Title: Caenorhabditis elegans dpl-1 (Transcription factor dpl-1)

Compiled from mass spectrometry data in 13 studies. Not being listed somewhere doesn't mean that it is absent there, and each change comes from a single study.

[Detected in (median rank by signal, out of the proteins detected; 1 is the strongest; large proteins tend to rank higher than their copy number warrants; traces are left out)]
whole organism: rank 2400 of 4300 (2 studies, 1700 to 3200)
whole body: rank 3100 of 5100 (3 studies, 2300 to 3600)
young adult: rank 3200 of 5400 (1 study)
whole animal: rank 3500 of 5500 (2 studies, 3200 to 3800)
L4 larva: rank 4000 of 6000 (1 study)

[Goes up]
day 6 vs day 0, wild type, in insoluble protein aggregates from Caenorhabditis elegans: 2.1x (n=3)
ufd-3 mutant vs wild type, in whole Caenorhabditis elegans worms: 2x (n=3)
day 15 vs day 1 of adulthood, wild type, in whole adult C. elegans worms: 1.7x (n=4)
200 µg/mL silica nanoparticles vs water mock control, in whole 4-day-old adult Caenorhabditis elegans EG1285 unc-47p::GFP GABAergic reporter worms: 1.6x (n=6)

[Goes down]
added Hsp17 vs no added chaperone, in soluble fraction of lysate from non-synchronized hsp-17 deletion Caenorhabditis elegans heated at 37 °C: 1.5x (n=4)

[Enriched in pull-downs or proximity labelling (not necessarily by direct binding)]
DAF-16::TurboID pull-down in daf-2(e1370) vs control line pull-down, in streptavidin pull-downs of biotinylated proteins from whole Caenorhabditis elegans animals: 53x (n=3)